Title: PA14_35030 (Peptidase M48, Ste24p) in Pseudomonas aeruginosa [A0A0H2ZB65]

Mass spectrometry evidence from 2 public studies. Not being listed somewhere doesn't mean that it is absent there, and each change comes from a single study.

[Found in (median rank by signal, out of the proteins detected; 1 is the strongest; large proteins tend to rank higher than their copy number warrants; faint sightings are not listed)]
• cultured cells: #2300 of 4400 (1 study)

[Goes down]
• Pseudomonas aeruginosa UCBPP-PA14 cells in MOPS minimal medium; nutrient-replete growth vs 48 h nitrogen starvation: 3.9-fold (n=4)
• Pseudomonas aeruginosa PA14 liquid cultures; 10 h vs 1 h of growth: 3.4-fold (n=4)